== Effect of OTS964 on CDK11 binding partners in human THP-1 leukaemia cells ==

CDK11 immunoprecipitates from nuclear and chromatin lysates of THP-1 acute monocytic leukaemia cells were compared between cells treated with the CDK11 inhibitor OTS964 and cells given DMSO vehicle. The comparison asks whether occupying the kinase's active site changes which proteins associate with it.

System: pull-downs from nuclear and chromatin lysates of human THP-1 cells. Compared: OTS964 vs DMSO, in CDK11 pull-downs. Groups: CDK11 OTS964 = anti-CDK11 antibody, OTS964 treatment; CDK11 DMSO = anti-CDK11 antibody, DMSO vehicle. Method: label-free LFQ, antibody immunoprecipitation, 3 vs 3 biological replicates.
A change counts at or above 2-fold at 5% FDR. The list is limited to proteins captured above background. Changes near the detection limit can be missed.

Of 810 proteins tested, none was higher and 1 lower in “CDK11 OTS964” than in “CDK11 DMSO”.

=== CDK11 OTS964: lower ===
{"symbol": "CDC37", "description": "Hsp90 co-chaperone Cdc37", "factor": "6.3-fold", "replicates_agreeing": "3/3", "q": 0.007}

The HSP90 co-chaperone CDC37 fell with inhibitor treatment. CDC37 recruits protein kinases to HSP90, and ATP-competitive inhibitors are known to weaken this interaction, so the loss likely reflects drug binding to the kinase.